**C4B63_42g217 (PPM-type phosphatase domain-containing protein), Trypanosoma cruzi**

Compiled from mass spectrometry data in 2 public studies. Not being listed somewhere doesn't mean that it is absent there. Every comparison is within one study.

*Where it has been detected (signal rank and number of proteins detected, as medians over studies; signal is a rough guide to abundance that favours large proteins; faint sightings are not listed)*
* cultured cells (Trypanosoma cruzi with Rattus norvegicus): #640 of 3100 (1 study)
* cultured cells: #900 of 3200 (1 study)
* trypomastigotes: #830 of 2300 (1 study)

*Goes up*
* amastigotes vs epimastigotes [Trypanosoma cruzi Sylvio X10 amastigotes purified from infected H9-C2 cardiomyocyte cultures vs Trypanosoma cruzi Sylvio X10 epimastigotes from axenic culture]: 1.5× (n=4)